**Catip (Ciliogenesis-associated TTC17-interacting protein), Mus musculus**

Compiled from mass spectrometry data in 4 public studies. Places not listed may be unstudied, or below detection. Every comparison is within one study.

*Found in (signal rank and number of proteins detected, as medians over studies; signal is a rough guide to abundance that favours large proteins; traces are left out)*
- sperm	no. 2300 of 4600 (2 studies, 2000 to 2600)
- testis	no. 5400 of 8400 (1 study)

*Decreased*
- Mov10l1 conditional knockout vs littermate control — testes of adult mice — 6.5× (n=5)